== Streptomyces coelicolor SCO5747 (Regulatory protein) ==

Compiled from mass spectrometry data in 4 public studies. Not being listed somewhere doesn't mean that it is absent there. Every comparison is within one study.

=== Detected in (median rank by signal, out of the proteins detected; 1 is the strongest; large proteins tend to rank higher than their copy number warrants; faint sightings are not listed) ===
- cultured cells [rank 710 of 1900 (3 studies, 660 to 960)]

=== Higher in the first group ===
- 41 h vs 29 h after inoculation (after vs before phosphate depletion) — mycelium of Streptomyces coelicolor M145 from batch fermentations — 3.1-fold (n=3)
- strain 2H1A vs wild type — Streptomyces coelicolor colonies grown on SFM agar — 2.9-fold (n=3)
- strain 2H1I vs wild type — Streptomyces coelicolor colonies grown on SFM agar — 2.4-fold (n=3)
- strain 8H1B vs wild type — Streptomyces coelicolor colonies grown on SFM agar — 2.7-fold (n=3)
- strain 9H1A vs wild type — Streptomyces coelicolor colonies grown on SFM agar — 2.6-fold (n=3)
- strain 9H1B vs wild type — Streptomyces coelicolor colonies grown on SFM agar — 2.5-fold (n=3)